# Serum metabolites in male mice after one week of sulfur amino acid restriction (HILIC negative mode)

Male mice were fed a diet low in methionine and lacking cysteine (sulfur amino acid restriction, SAAR) or a matched control diet for one week, and serum was collected. The mice were tamoxifen-treated littermates without the Cre driver. SAAR limits the cysteine available to make glutathione and has been linked to greater fat oxidation. Metabolites were measured by HILIC LC-MS in negative ion mode.

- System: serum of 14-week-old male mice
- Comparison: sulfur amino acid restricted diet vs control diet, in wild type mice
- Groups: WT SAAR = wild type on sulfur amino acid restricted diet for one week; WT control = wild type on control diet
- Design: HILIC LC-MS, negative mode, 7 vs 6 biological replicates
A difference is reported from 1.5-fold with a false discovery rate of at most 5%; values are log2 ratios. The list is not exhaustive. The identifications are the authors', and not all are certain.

Of 266 compounds tested, 5 were higher and 3 lower in “WT SAAR” than in “WT control”.

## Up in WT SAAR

| compound | log2 fold change | replicates agreeing |
| --- | --- | --- |
| Ophthalmic acid | +2.9 | 7/7 |
| Cholic acid | +1.8 | 7/7 |
| Glucosamine | +1.4 | 7/7 |
| Deoxyuridine | +0.7 | 7/7 |
| Thymidine | +0.6 | 7/7 |

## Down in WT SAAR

| metabolite | log2 fold change | replicates agreeing |
| --- | --- | --- |
| FA 26:4 | -1.9 | 6/6 |
| FA 24:5 | -1.2 | 7/7 |
| 3-Hydroxybenzoic acid | -1.2 | 7/7 |

Ophthalmic acid, a product of the glutathione-synthesis enzymes that builds up when cysteine runs short, rises most strongly. Cholic acid, a primary bile acid, is also higher. Very-long-chain polyunsaturated fatty acid signals such as FA 26:4 are tentative assignments.